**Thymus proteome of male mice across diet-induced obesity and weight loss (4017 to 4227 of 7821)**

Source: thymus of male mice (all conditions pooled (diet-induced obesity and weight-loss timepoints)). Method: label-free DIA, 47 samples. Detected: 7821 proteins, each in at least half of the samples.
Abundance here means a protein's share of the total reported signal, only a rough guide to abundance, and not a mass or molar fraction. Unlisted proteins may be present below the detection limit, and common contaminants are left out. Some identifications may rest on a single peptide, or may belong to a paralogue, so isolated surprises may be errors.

Crebbp – Histone lysine acetyltransferase CREBBP: 18 ppm
Tbl1x – F-box-like/WD repeat-containing protein TBL1X: 18 ppm
Stx12 – Syntaxin-12: 18 ppm
Rab12 – Ras-related protein Rab-12: 18 ppm
Isoc2b – Isochorismatase domain-containing protein 2B: 18 ppm
Ttc19 – Tetratricopeptide repeat protein 19, mitochondrial: 18 ppm
Sbno2 – Protein strawberry notch homolog 2: 18 ppm
P18524 – Ig heavy chain V region RF: 18 ppm, seen in 45 of 47
Prune1 – Exopolyphosphatase PRUNE1: 18 ppm
Hras – GTPase HRas: 18 ppm, seen in 45 of 47
Art4 – Ecto-ADP-ribosyltransferase 4: 18 ppm
Lbh – Protein LBH: 18 ppm
Tgs1 – Trimethylguanosine synthase: 18 ppm
Wdr75 – WD repeat-containing protein 75: 18 ppm
Tceanc2 – Transcription elongation factor A N-terminal and central domain-containing protein 2: 18 ppm, seen in 46 of 47
Cmbl – Carboxymethylenebutenolidase homolog: 18 ppm
Otulinl – Inactive ubiquitin thioesterase OTULINL: 18 ppm
Rassf5 – Ras association domain-containing protein 5: 18 ppm
Cask – Peripheral plasma membrane protein CASK: 18 ppm
Cfl2 – Cofilin-2: 18 ppm
Plbd2 – Putative phospholipase B-like 2: 18 ppm
Atp6v0a2 – V-type proton ATPase 116 kDa subunit a 2: 18 ppm
Ptgr1 – Prostaglandin reductase 1: 18 ppm
Chmp2b – Charged multivesicular body protein 2b: 18 ppm
Fcgrt – IgG receptor FcRn large subunit p51: 18 ppm
Rsbn1 – Lysine-specific demethylase 9: 18 ppm
P00001: 18 ppm
Ttc27 – Tetratricopeptide repeat protein 27: 18 ppm
Wdr44 – WD repeat-containing protein 44: 18 ppm
Mrps21 – Small ribosomal subunit protein bS21m: 18 ppm
Xpot – Exportin-T: 18 ppm
Tubb1 – Tubulin beta-1 chain: 18 ppm
Traf3ip3 – TRAF3-interacting JNK-activating modulator: 18 ppm
Washc5 – WASH complex subunit 5: 18 ppm
Eif4e2 – Eukaryotic translation initiation factor 4E type 2: 18 ppm
Taf7 – Transcription initiation factor TFIID subunit 7: 18 ppm
Iba57 – Iron-sulfur cluster assembly factor IBA57, mitochondrial: 18 ppm
Phax – Phosphorylated adapter RNA export protein: 18 ppm
Kif22 – Kinesin-like protein KIF22: 18 ppm
Rmnd1 – Required for meiotic nuclear division protein 1 homolog: 18 ppm
Lars2 – Probable leucine--tRNA ligase, mitochondrial: 18 ppm
Q9CRC3 – UPF0235 protein C15orf40 homolog: 18 ppm
Ppcs – Phosphopantothenate--cysteine ligase: 18 ppm
Piwil1 – Piwi-like protein 1: 18 ppm, seen in 35 of 47
Fam210a – Protein FAM210A: 18 ppm, seen in 46 of 47
Clptm1l – Lipid scramblase CLPTM1L: 18 ppm
Gipc1 – PDZ domain-containing protein GIPC1: 18 ppm
Lgsn – Lengsin: 18 ppm
Cox7a2l – Cytochrome c oxidase subunit 7A2-like, mitochondrial: 18 ppm
Hacl1 – 2-hydroxyacyl-CoA lyase 1: 18 ppm
Smyd5 – Protein-lysine N-trimethyltransferase SMYD5: 18 ppm
Slc35b2 – Adenosine 3'-phospho 5'-phosphosulfate transporter 1: 18 ppm
Nln – Neurolysin, mitochondrial: 18 ppm
Ctdnep1 – CTD nuclear envelope phosphatase 1: 18 ppm
Rabl6 – Rab-like protein 6: 18 ppm
Cog1 – Conserved oligomeric Golgi complex subunit 1: 18 ppm
Prpf18 – Pre-mRNA-splicing factor 18: 18 ppm
Rimoc1 – RAB7A-interacting MON1-CCZ1 complex subunit 1: 18 ppm
Grk6 – G protein-coupled receptor kinase 6: 18 ppm
Fmo2 – Dimethylaniline monooxygenase [N-oxide-forming] 2: 18 ppm
Keap1 – Kelch-like ECH-associated protein 1: 18 ppm
Ubp1 – Upstream-binding protein 1: 18 ppm
Wdr6 – tRNA (34-2'-O)-methyltransferase regulator WDR6: 18 ppm
Acsf3 – Malonate--CoA ligase ACSF3, mitochondrial: 18 ppm
Asf1b – Histone chaperone ASF1B: 18 ppm
Ptpn9 – Tyrosine-protein phosphatase non-receptor type 9: 18 ppm
Gse1 – Genetic suppressor element 1: 18 ppm
Med23 – Mediator of RNA polymerase II transcription subunit 23: 18 ppm
Vps16 – Vacuolar protein sorting-associated protein 16 homolog: 18 ppm
Tln2 – Talin-2: 18 ppm
Eml3 – Echinoderm microtubule-associated protein-like 3: 18 ppm
Mark1 – Serine/threonine-protein kinase MARK1: 18 ppm, seen in 38 of 47
Gsta2 – Glutathione S-transferase A2: 18 ppm, seen in 46 of 47
Smg5 – Nonsense-mediated mRNA decay factor SMG5: 18 ppm
Polr2j – DNA-directed RNA polymerase II subunit RPB11: 18 ppm
Gtf2e1 – General transcription factor IIE subunit 1: 18 ppm
Spryd4 – SPRY domain-containing protein 4: 18 ppm
Ncapd3 – Condensin-2 complex subunit D3: 18 ppm
Stard10 – START domain-containing protein 10: 18 ppm
Sppl2a – Signal peptide peptidase-like 2A: 18 ppm, seen in 45 of 47
Tsc22d1 – TSC22 domain family protein 1: 18 ppm
Neil1 – Endonuclease 8-like 1: 18 ppm
Nfkbia – NF-kappa-B inhibitor alpha: 18 ppm
Derl2 – Derlin-2: 18 ppm
Smg1 – Serine/threonine-protein kinase SMG1: 18 ppm
Tdp1 – Tyrosyl-DNA phosphodiesterase 1: 18 ppm
Ppp1r18 – Phostensin: 18 ppm
Avl9 – Late secretory pathway protein AVL9 homolog: 18 ppm
Polr1f – DNA-directed RNA polymerase I subunit RPA43: 18 ppm
Pdpr – Pyruvate dehydrogenase phosphatase regulatory subunit, mitochondrial: 18 ppm
Cytip – Cytohesin-interacting protein: 18 ppm
Pex14 – Peroxisomal membrane protein PEX14: 18 ppm
Ep400 – E1A-binding protein p400: 18 ppm
Nip7 – 60S ribosome subunit biogenesis protein NIP7 homolog: 18 ppm
Prorsd1 – Prolyl-tRNA synthetase associated domain-containing protein 1: 18 ppm
Slx9 – Ribosome biogenesis protein SLX9 homolog: 18 ppm
Exoc7 – Exocyst complex component 7: 18 ppm
Ercc6l – DNA excision repair protein ERCC-6-like: 17 ppm
Ints1 – Integrator complex subunit 1: 17 ppm
Klc2 – Kinesin light chain 2: 17 ppm
Use1 – Vesicle transport protein USE1: 17 ppm
Heatr5b – HEAT repeat-containing protein 5B: 17 ppm
Ttc9c – Tetratricopeptide repeat protein 9C: 17 ppm
Trappc2 – Trafficking protein particle complex subunit 2: 17 ppm
Ppm1f – Protein phosphatase 1F: 17 ppm
Ube2s – Ubiquitin-conjugating enzyme E2 S: 17 ppm
Swi5 – DNA repair protein SWI5 homolog: 17 ppm
Bnip2 – BCL2/adenovirus E1B 19 kDa protein-interacting protein 2: 17 ppm
Mrpl40 – Large ribosomal subunit protein mL40: 17 ppm
Spast – Spastin: 17 ppm
Tpx2 – Targeting protein for Xklp2: 17 ppm
Nfkbib – NF-kappa-B inhibitor beta: 17 ppm
Myh14 – Myosin-14: 17 ppm
Ube2g1 – Ubiquitin-conjugating enzyme E2 G1: 17 ppm
Cdyl – Chromodomain Y-like protein: 17 ppm
Apobec2 – C->U-editing enzyme APOBEC-2: 17 ppm
Abcc1 – Multidrug resistance-associated protein 1: 17 ppm
Natd1 – Protein NATD1: 17 ppm
Rps19bp1 – Active regulator of SIRT1: 17 ppm
Hnrnph2 – Heterogeneous nuclear ribonucleoprotein H2: 17 ppm
Naa35 – N-alpha-acetyltransferase 35, NatC auxiliary subunit: 17 ppm
Dhodh – Dihydroorotate dehydrogenase (quinone), mitochondrial: 17 ppm
Naa30 – N-alpha-acetyltransferase 30: 17 ppm
Timp3 – Metalloproteinase inhibitor 3: 17 ppm, seen in 45 of 47
Ryr3 – Ryanodine receptor 3: 17 ppm, seen in 39 of 47
Pdlim2 – PDZ and LIM domain protein 2: 17 ppm
Dynlt1 – Dynein light chain Tctex-type 1: 17 ppm
Lrp1 – Prolow-density lipoprotein receptor-related protein 1: 17 ppm
Slmap – Sarcolemmal membrane-associated protein: 17 ppm
Focad – Focadhesin: 17 ppm
Kpna6 – Importin subunit alpha-7: 17 ppm
Epm2aip1 – EPM2A-interacting protein 1: 17 ppm
Dennd10 – DENN domain-containing protein 10: 17 ppm
Sco1 – Protein SCO1 homolog, mitochondrial: 17 ppm, seen in 43 of 47
Fuca1 – Tissue alpha-L-fucosidase: 17 ppm
Sgpp1 – Sphingosine-1-phosphate phosphatase 1: 17 ppm
Slc4a2 – Anion exchange protein 2: 17 ppm
Stxbp1 – Syntaxin-binding protein 1: 17 ppm
Hgsnat – Heparan-alpha-glucosaminide N-acetyltransferase: 17 ppm
Ttpal – Alpha-tocopherol transfer protein-like: 17 ppm
Fgfr1op2 – FGFR1 oncogene partner 2 homolog: 17 ppm
Wls – Protein wntless homolog: 17 ppm
Serping1 – Plasma protease C1 inhibitor: 17 ppm
Nudt9 – ADP-ribose pyrophosphatase, mitochondrial: 17 ppm
Hikeshi – Protein Hikeshi: 17 ppm
Plek – Pleckstrin: 17 ppm
Ncdn – Neurochondrin: 17 ppm
Pex7 – Peroxisomal targeting signal 2 receptor: 17 ppm, seen in 41 of 47
P01664 – Ig kappa chain V-III region CBPC 101: 17 ppm, seen in 39 of 47
Stau1 – Double-stranded RNA-binding protein Staufen homolog 1: 17 ppm
Chd1l – Chromodomain-helicase-DNA-binding protein 1-like: 17 ppm
Vps26c – Vacuolar protein sorting-associated protein 26C: 17 ppm
Cd200 – OX-2 membrane glycoprotein: 17 ppm
Wdr74 – WD repeat-containing protein 74: 17 ppm
Cd151 – CD151 antigen: 17 ppm
Slc28a2 – Sodium/nucleoside cotransporter 2: 17 ppm
Il2rg – Cytokine receptor common subunit gamma: 17 ppm
Med15 – Mediator of RNA polymerase II transcription subunit 15: 17 ppm
Pde6d – Retinal rod rhodopsin-sensitive cGMP 3',5'-cyclic phosphodiesterase subunit delta: 17 ppm
Tspan7 – Tetraspanin-7: 17 ppm, seen in 43 of 47
Lamb3 – Laminin subunit beta-3: 17 ppm
Pofut2 – GDP-fucose protein O-fucosyltransferase 2: 17 ppm
Rnasel – 2-5A-dependent ribonuclease: 17 ppm
Stam2 – Signal transducing adapter molecule 2: 17 ppm
Tmem214 – Transmembrane protein 214: 17 ppm
Zdhhc21 – Palmitoyltransferase ZDHHC21: 17 ppm
Washc3 – WASH complex subunit 3: 17 ppm
Nxn – Nucleoredoxin: 17 ppm
Ttc5 – Tetratricopeptide repeat protein 5: 17 ppm
Leo1 – RNA polymerase-associated protein LEO1: 17 ppm
Dmd – Dystrophin: 17 ppm
Mtf2 – Metal-response element-binding transcription factor 2: 17 ppm
Spin1 – Spindlin-1: 17 ppm
Pias1 – E3 SUMO-protein ligase PIAS1: 17 ppm
Vamp4 – Vesicle-associated membrane protein 4: 17 ppm
C8a – Complement component C8 alpha chain: 17 ppm, seen in 45 of 47
Psmg3 – Proteasome assembly chaperone 3: 17 ppm
Ube2j1 – Ubiquitin-conjugating enzyme E2 J1: 17 ppm
Yju2 – Splicing factor YJU2: 17 ppm
Noc3l – Nucleolar complex protein 3 homolog: 17 ppm
Lama2 – Laminin subunit alpha-2: 17 ppm
Dlg3 – Disks large homolog 3: 17 ppm
Brcc3 – Lys-63-specific deubiquitinase BRCC36: 17 ppm
Crtc3 – CREB-regulated transcription coactivator 3: 17 ppm
Coa3 – Cytochrome c oxidase assembly factor 3 homolog, mitochondrial: 17 ppm
Rrp8 – Ribosomal RNA-processing protein 8: 17 ppm
Vwa5b2 – von Willebrand factor A domain-containing protein 5B2: 17 ppm
Abhd11 – sn-1-specific diacylglycerol lipase ABHD11: 17 ppm
Aatf – Protein AATF: 17 ppm
Irgq – Immunity-related GTPase family Q protein: 17 ppm
Ctcfl – Transcriptional repressor CTCFL: 17 ppm, seen in 32 of 47
Zp3r – Zona pellucida sperm-binding protein 3 receptor: 17 ppm, seen in 42 of 47
Itgav – Integrin alpha-V: 17 ppm
Gne – Bifunctional UDP-N-acetylglucosamine 2-epimerase/N-acetylmannosamine kinase: 17 ppm
Vps11 – Vacuolar protein sorting-associated protein 11 homolog: 17 ppm
Slc15a4 – Solute carrier family 15 member 4: 17 ppm, seen in 40 of 47
Man1a1 – Mannosyl-oligosaccharide 1,2-alpha-mannosidase IA: 17 ppm
Ktn1 – Kinectin: 17 ppm
Spg7 – Mitochondrial inner membrane m-AAA protease component paraplegin: 17 ppm
Igkv12-41 – Immunoglobulin kappa chain variable 12-41: 17 ppm
Pnpt1 – Polyribonucleotide nucleotidyltransferase 1, mitochondrial: 17 ppm
Prmt3 – Protein arginine N-methyltransferase 3: 17 ppm
Reg3g – Regenerating islet-derived protein 3-gamma: 17 ppm
Rmc1 – Regulator of MON1-CCZ1 complex: 17 ppm
Ormdl2 – ORM1-like protein 2: 17 ppm
Tbc1d22a – TBC1 domain family member 22A: 17 ppm
Slirp – SRA stem-loop-interacting RNA-binding protein, mitochondrial: 17 ppm
Rnf31 – E3 ubiquitin-protein ligase RNF31: 17 ppm
Zbtb8os – Protein archease: 17 ppm
Hs1bp3 – HCLS1-binding protein 3: 17 ppm
Traf2 – TNF receptor-associated factor 2: 17 ppm